Title: Protein composition of human PH5CM-LTb1 hepatocyte-derived cells [1-223 of 7598]

PH5CM-LTb1 is a human hepatocyte-derived cell line related to the SV40 large T-immortalised PH5CH lines. Whole-cell lysates were analysed by data-independent acquisition mass spectrometry as part of a survey of liver cell lines used to study hepatitis E virus entry, which for non-enveloped particles relies on integrin beta 1.

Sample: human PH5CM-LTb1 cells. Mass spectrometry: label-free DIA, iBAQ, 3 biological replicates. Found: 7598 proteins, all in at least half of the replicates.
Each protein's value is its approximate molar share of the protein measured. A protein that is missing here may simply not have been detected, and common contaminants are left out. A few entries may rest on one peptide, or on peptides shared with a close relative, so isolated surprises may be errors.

Rank,Symbol,Protein name,Share (ppm)
1,H4C1,Histone H4,130000
2,ACTB,"Actin, cytoplasmic 1",67000
3,H3C15,Histone H3.2,51000
4,EEF1A1,Elongation factor 1-alpha 1,13000
5,ENO1,Alpha-enolase,12000
6,PFN1,Profilin-1,11000
7,GAPDH,Glyceraldehyde-3-phosphate dehydrogenase,11000
8,TMSB4X,Thymosin beta-4,10000
9,H1-4,Histone H1.4,10000
10,ANXA2,Annexin A2,9800
11,TUBB4B,Tubulin beta-4B chain,9600
12,PRDX1,Peroxiredoxin-1,8200
13,HSP90AB1,Heat shock protein HSP 90-beta,7800
14,PTMA,Prothymosin alpha,7000
15,RPLP2,Large ribosomal subunit protein P2,5800
16,TMSB10,Thymosin beta-10,5300
17,PPIA,Peptidyl-prolyl cis-trans isomerase A,5300
18,HSPA8,Heat shock cognate 71 kDa protein,5200
19,CFL1,Cofilin-1,5100
20,LDHA,L-lactate dehydrogenase A chain,5000
21,NME2,Nucleoside diphosphate kinase B,5000
22,KRT8,"Keratin, type II cytoskeletal 8",4900
23,HSPE1,"10 kDa heat shock protein, mitochondrial",4700
24,KRT18,"Keratin, type I cytoskeletal 18",4600
25,NPM1,Nucleophosmin,4400
26,PKM,Pyruvate kinase PKM,4300
27,RPS18,Small ribosomal subunit protein uS13,4100
28,RPS14,Small ribosomal subunit protein uS11,4100
29,YWHAZ,14-3-3 protein zeta/delta,3900
30,TAGLN2,Transgelin-2,3800
31,H1-5,Histone H1.5,3800
32,RPS28,Small ribosomal subunit protein eS28,3700
33,TUBA1B,Tubulin alpha-1B chain,3700
34,YWHAB,14-3-3 protein beta/alpha,3700
35,RPL13,Large ribosomal subunit protein eL13,3600
36,TUBB,Tubulin beta chain,3500
37,HSPD1,"60 kDa heat shock protein, mitochondrial",3300
38,ALDOA,Fructose-bisphosphate aldolase A,3200
39,RPL22,Large ribosomal subunit protein eL22,3200
40,RPS20,Small ribosomal subunit protein uS10,3200
41,RPSA,Small ribosomal subunit protein uS2,3200
42,HNRNPA2B1,Heterogeneous nuclear ribonucleoproteins A2/B1,3100
43,RPS9,Small ribosomal subunit protein uS4,3100
44,RPL27,Large ribosomal subunit protein eL27,3100
45,EEF1D,Elongation factor 1-delta,3000
46,RPS25,Small ribosomal subunit protein eS25,3000
47,TPI1,Triosephosphate isomerase,2900
48,HSPA5,Endoplasmic reticulum chaperone BiP,2800
49,RPL6,Large ribosomal subunit protein eL6,2800
50,NCL,Nucleolin,2800
51,RPL7,Large ribosomal subunit protein uL30,2700
52,RPL36,Large ribosomal subunit protein eL36,2600
53,VIM,Vimentin,2600
54,HNRNPK,Heterogeneous nuclear ribonucleoprotein K,2600
55,RPS3,Small ribosomal subunit protein uS3,2600
56,EIF5A,Eukaryotic translation initiation factor 5A-1,2500
57,RPL7A,Large ribosomal subunit protein eL8,2500
58,HSP90AA1,Heat shock protein HSP 90-alpha,2500
59,RPL12,Large ribosomal subunit protein uL11,2300
60,RPL29,Large ribosomal subunit protein eL29,2300
61,RPLP1,Large ribosomal subunit protein P1,2300
62,RAN,GTP-binding nuclear protein Ran,2300
63,RPS13,Small ribosomal subunit protein uS15,2300
64,HSPB1,Heat shock protein beta-1,2300
65,EIF4A1,Eukaryotic initiation factor 4A-I,2200
66,RPL26,Large ribosomal subunit protein uL24,2200
67,ANXA5,Annexin A5,2200
68,RPS15A,Small ribosomal subunit protein uS8,2100
69,SLC25A5,ADP/ATP translocase 2,2100
70,YWHAE,14-3-3 protein epsilon,2100
71,LDHB,L-lactate dehydrogenase B chain,2100
72,RPL18,Large ribosomal subunit protein eL18,2000
73,RPS16,Small ribosomal subunit protein uS9,2000
74,RPL10A,Large ribosomal subunit protein uL1,2000
75,HNRNPA1,Heterogeneous nuclear ribonucleoprotein A1,2000
76,EEF1G,Elongation factor 1-gamma,2000
77,ENO2,Gamma-enolase,2000
78,RPL4,Large ribosomal subunit protein uL4,2000
79,PGAM1,Phosphoglycerate mutase 1,2000
80,TUBB2A,Tubulin beta-2A chain,2000
81,RPL11,Large ribosomal subunit protein uL5,2000
82,TKT,Transketolase,2000
83,RPS3A,Small ribosomal subunit protein eS1,2000
84,EEF2,Elongation factor 2,1900
85,RPL31,Large ribosomal subunit protein eL31,1900
86,HNRNPC,Heterogeneous nuclear ribonucleoproteins C1/C2,1900
87,POTEI,POTE ankyrin domain family member I,1900
88,RPLP0,Large ribosomal subunit protein uL10,1900
89,HSPA9,"Stress-70 protein, mitochondrial",1900
90,RPS8,Small ribosomal subunit protein eS8,1800
91,RPS4X,"Small ribosomal subunit protein eS4, X isoform",1800
92,PDIA3,Protein disulfide-isomerase A3,1800
93,RPL35A,Large ribosomal subunit protein eL33,1800
94,HSPA2,Heat shock-related 70 kDa protein 2,1700
95,CLIC1,Chloride intracellular channel protein 1,1700
96,EEF1B2,Elongation factor 1-beta,1700
97,RPL8,Large ribosomal subunit protein uL2,1700
98,H2AC20,Histone H2A type 2-C,1700
99,ATP5F1B,"ATP synthase F(1) complex subunit beta, mitochondrial",1600
100,RPL14,Large ribosomal subunit protein eL14,1600
101,RPL34,Large ribosomal subunit protein eL34,1600
102,RPL27A,Large ribosomal subunit protein uL15,1600
103,RPL13A,Large ribosomal subunit protein uL13,1600
104,RPL23A,Large ribosomal subunit protein uL23,1600
105,SRSF3,Serine/arginine-rich splicing factor 3,1600
106,KRT7,"Keratin, type II cytoskeletal 7",1600
107,LGALS1,Galectin-1,1500
108,ATP5F1A,"ATP synthase F(1) complex subunit alpha, mitochondrial",1500
109,RPS6,Small ribosomal subunit protein eS6,1500
110,PGK1,Phosphoglycerate kinase 1,1500
111,TPM4,Tropomyosin alpha-4 chain,1400
112,LMNA,Prelamin-A/C,1400
113,RPS21,Small ribosomal subunit protein eS21,1400
114,FKBP1A,Peptidyl-prolyl cis-trans isomerase FKBP1A,1400
115,RPL5,Large ribosomal subunit protein uL18,1400
116,PRDX6,Peroxiredoxin-6,1400
117,S100A6,Protein S100-A6,1400
118,RPS11,Small ribosomal subunit protein uS17,1300
119,HNRNPD,Heterogeneous nuclear ribonucleoprotein D0,1300
120,SRSF1,Serine/arginine-rich splicing factor 1,1300
121,HNRNPU,Heterogeneous nuclear ribonucleoprotein U,1300
122,HSPA6,Heat shock 70 kDa protein 6,1300
123,STIP1,Stress-induced-phosphoprotein 1,1300
124,HMGB1,High mobility group protein B1,1300
125,PCNA,Proliferating cell nuclear antigen,1300
126,RPL35,Large ribosomal subunit protein uL29,1300
127,ACTBL2,Beta-actin-like protein 2,1200
128,MIF,Macrophage migration inhibitory factor,1200
129,PARK7,Parkinson disease protein 7,1200
130,SET,Protein SET,1200
131,LASP1,LIM and SH3 domain protein 1,1200
132,RPS17,Small ribosomal subunit protein eS17,1200
133,PPIB,Peptidyl-prolyl cis-trans isomerase B,1200
134,SRSF2,Serine/arginine-rich splicing factor 2,1200
135,RACK1,Small ribosomal subunit protein RACK1,1200
136,RPS2,Small ribosomal subunit protein uS5,1200
137,SUMO2,Small ubiquitin-related modifier 2,1200
138,RPL23,Large ribosomal subunit protein uL14,1100
139,RPL15,Large ribosomal subunit protein eL15,1100
140,ARHGDIA,Rho GDP-dissociation inhibitor 1,1100
141,HNRNPH1,Heterogeneous nuclear ribonucleoprotein H,1100
142,RPS10,Small ribosomal subunit protein eS10,1100
143,RPS27L,Ribosomal protein eS27-like,1100
144,NONO,Non-POU domain-containing octamer-binding protein,1100
145,SNRPD3,Small nuclear ribonucleoprotein Sm D3,1100
146,PEBP1,Phosphatidylethanolamine-binding protein 1,1100
147,UBE2V1,Ubiquitin-conjugating enzyme E2 variant 1,1000
148,GSTP1,Glutathione S-transferase P,1000
149,PCBP2,Poly(rC)-binding protein 2,990
150,RPL30,Large ribosomal subunit protein eL30,990
151,FAM110D,Protein FAM110D,970
152,SUB1,Activated RNA polymerase II transcriptional coactivator p15,950
153,CALR,Calreticulin,950
154,TXN,Thioredoxin,950
155,XPNPEP3,Xaa-Pro aminopeptidase 3,930
156,MDH2,"Malate dehydrogenase, mitochondrial",920
157,LRRC59,Leucine-rich repeat-containing protein 59,920
158,RPS12,Small ribosomal subunit protein eS12,890
159,CCT8,T-complex protein 1 subunit theta,890
160,VCP,Transitional endoplasmic reticulum ATPase,880
161,PHB1,Prohibitin 1,880
162,RPS26,Small ribosomal subunit protein eS26,880
163,ST13,Hsc70-interacting protein,880
164,RPL38,Large ribosomal subunit protein eL38,870
165,UBE2N,Ubiquitin-conjugating enzyme E2 N,870
166,RAB1B,Ras-related protein Rab-1B,870
167,RPS7,Small ribosomal subunit protein eS7,870
168,RPL19,Large ribosomal subunit protein eL19,870
169,TPT1,Translationally-controlled tumor protein,860
170,RPL17,Large ribosomal subunit protein uL22,850
171,PABPC1,Polyadenylate-binding protein 1,850
172,H1-2,Histone H1.2,850
173,H1-0,Histone H1.0,850
174,RAC1,Ras-related C3 botulinum toxin substrate 1,840
175,CCT3,T-complex protein 1 subunit gamma,830
176,DDX5,Probable ATP-dependent RNA helicase DDX5,830
177,VDAC1,Non-selective voltage-gated ion channel VDAC1,830
178,RPS5,Small ribosomal subunit protein uS7,810
179,MYL6,Myosin light polypeptide 6,810
180,PA2G4,Proliferation-associated protein 2G4,810
181,AHCY,Adenosylhomocysteinase,810
182,HSP90B1,Endoplasmin,800
183,ACTA2,"Actin, aortic smooth muscle",790
184,HNRNPM,Heterogeneous nuclear ribonucleoprotein M,790
185,SSBP1,"Single-stranded DNA-binding protein, mitochondrial",780
186,RDX,Radixin,780
187,ANXA1,Annexin A1,770
188,FLNA,Filamin-A,770
189,COTL1,Coactosin-like protein,770
190,RPL21,Large ribosomal subunit protein eL21,770
191,RPS19,Small ribosomal subunit protein eS19,760
192,ARF3,ADP-ribosylation factor 3,750
193,ACTN1,Alpha-actinin-1,750
194,SRSF7,Serine/arginine-rich splicing factor 7,740
195,RPS15,Small ribosomal subunit protein uS19,740
196,CDC37,Hsp90 co-chaperone Cdc37,740
197,CCT2,T-complex protein 1 subunit beta,740
198,PHB2,Prohibitin-2,720
199,YBX1,Y-box-binding protein 1,720
200,RAB7A,Ras-related protein Rab-7a,720
201,ANP32B,Acidic leucine-rich nuclear phosphoprotein 32 family member B,710
202,SNRPD2,Small nuclear ribonucleoprotein Sm D2,700
203,KPNA2,Importin subunit alpha-1,700
204,TYMS,Thymidylate synthase,690
205,RPL28,Large ribosomal subunit protein eL28,690
206,H3-7,Histone H3-7,680
207,SNRPE,Small nuclear ribonucleoprotein E,680
208,RPS24,Small ribosomal subunit protein eS24,680
209,VDAC2,Non-selective voltage-gated ion channel VDAC2,680
210,PAICS,Bifunctional phosphoribosylaminoimidazole carboxylase/phosphoribosylaminoimidazole succinocarboxamide synthetase,680
211,HMGB3,High mobility group protein B3,670
212,TUFM,"Elongation factor Tu, mitochondrial",670
213,RPL24,Large ribosomal subunit protein eL24,670
214,CCT4,T-complex protein 1 subunit delta,670
215,USP14,Ubiquitin carboxyl-terminal hydrolase 14,670
216,RPL10,Large ribosomal subunit protein uL16,650
217,NAP1L1,Nucleosome assembly protein 1-like 1,650
218,KRT19,"Keratin, type I cytoskeletal 19",650
219,ILF3,Interleukin enhancer-binding factor 3,650
220,RPL3,Large ribosomal subunit protein uL3,650
221,CACYBP,Calcyclin-binding protein,650
222,XRCC6,X-ray repair cross-complementing protein 6,640
223,YWHAQ,14-3-3 protein theta,640

The most abundant proteins are histones, actin, thymosin beta-4, profilin and glycolytic enzymes, with keratins 8 and 18 also prominent, consistent with an epithelial cell of hepatic origin.